## Ssbp1 Single-stranded DNA-binding protein, mitochondrial, Rattus norvegicus

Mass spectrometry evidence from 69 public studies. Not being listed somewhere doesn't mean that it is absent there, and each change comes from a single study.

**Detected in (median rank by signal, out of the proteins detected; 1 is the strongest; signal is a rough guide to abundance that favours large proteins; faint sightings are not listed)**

- kidney tubules	no. 410 of 5900 (1 study)
- glomerulus	no. 500 of 6200 (1 study)
- left ventricle	no. 1100 of 5400 (1 study)
- NR8383 cells	no. 1200 of 6000 (1 study)
- right ventricle	no. 1200 of 5300 (1 study)
- heart	no. 1000 of 4200 (9 studies, middle half 900 to 1800)
- atrial cardiomyocytes	no. 1100 of 4400 (1 study)
- heart primordium	no. 1500 of 7200 (1 study)
- C6 cells	no. 670 of 1300 (1 study)
- heart left ventricle	no. 1100 of 3300 (4 studies, 900 to 1700)
- left atrium	no. 1400 of 5600 (1 study)
- cardiomyocytes	no. 1300 of 4700 (2 studies, 690 to 2000)
- right atrium	no. 1500 of 5700 (1 study)
- spinal dorsal horn	no. 850 of 1700 (1 study)
- lateral septum	no. 1300 of 3800 (1 study)
- kidney	no. 1300 of 4000 (6 studies, 1100 to 2200)
- spleen	no. 1100 of 2600 (1 study)
- spinal cord	no. 1600 of 4900 (3 studies, 1500 to 2600)
- skeletal muscle	no. 1200 of 2600 (2 studies, 840 to 1600)
- liver	no. 1300 of 3000 (14 studies, middle half 1100 to 1600)
- submandibular gland	no. 1600 of 4700 (1 study)
- muscle	no. 940 of 1400 (1 study)
- R28 cells	no. 1600 of 4200 (1 study)
- primitive heart tube	no. 2100 of 7100 (1 study)
- cultured neuronal cells	no. 2100 of 6300 (1 study)
- ovary	no. 1300 of 2400 (1 study)
- neurointermediate lobe of pituitary	no. 2300 of 7400 (2 studies, 2200 to 2500)
- cerebral cortex	no. 1700 of 3900 (1 study)
- brain	no. 1500 of 2800 (5 studies, 1300 to 2900)
- medial prefrontal cortex	no. 1900 of 4500 (1 study)
- testis	no. 1600 of 3000 (4 studies, 1500 to 2400)
- INS-1 cells	no. 2100 of 5000 (1 study)
- hippocampus	no. 2200 of 5000 (6 studies, 1500 to 4400)
- cardiomyocyte-neuron co-culture	no. 1500 of 2500 (1 study)
- lung	no. 2200 of 5100 (3 studies, 1200 to 2400)
- INS-1 832/13 cells	no. 1800 of 3200 (1 study)
- frontal cortex	no. 2500 of 5800 (2 studies, 1400 to 3600)
- thymus	no. 2100 of 3800 (1 study)
- astrocytes	no. 2200 of 3700 (1 study)
- Sertoli cells	no. 2500 of 4400 (1 study)
- neocortex	no. 2200 of 3300 (1 study)
- INS-1E cells	no. 4000 of 10000 (1 study)
- nucleus accumbens	no. 3100 of 5900 (2 studies, 2100 to 4000)
- cortical neurons	no. 2700 of 4700 (1 study)
- medial amygdala	no. 2800 of 4500 (1 study)
- spermatocytes	no. 3000 of 4300 (1 study)

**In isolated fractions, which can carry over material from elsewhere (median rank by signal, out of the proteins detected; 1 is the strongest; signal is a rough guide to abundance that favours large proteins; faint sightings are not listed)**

- liver, microsomes	no. 1000 of 5400 (1 study)
- INS-1E cells, membranes	no. 2600 of 9300 (1 study)

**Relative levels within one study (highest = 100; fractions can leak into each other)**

- heart 100, liver 73, skeletal muscle 53, kidney 42, down to testis 22
- fractions of INS-1E cells: membranes 100, whole 50, nucleus 46, cytoplasm 3

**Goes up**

- 7-day myotubes vs undifferentiated myoblasts — membrane-enriched fraction of rat L6 myoblast cell line differentiated into myotubes — 1.7-fold (n=3)

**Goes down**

- Tbx18 transduction vs GFP transduction — neonatal rat ventricular myocytes in culture — 1.3-fold (n=5)

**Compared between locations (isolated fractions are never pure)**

- cytoplasm vs total lysate — Rattus norvegicus INS-1E cells — 21-fold lower (n=3)
- right atrium vs right ventricle — heart tissue of rats — 1.5-fold lower (n=3)
- leg muscle vs kidney — Rattus norvegicus — 1.5-fold higher (n=4)
- testis vs liver, both fresh frozen — Rattus norvegicus — 1.9-fold lower (n=4)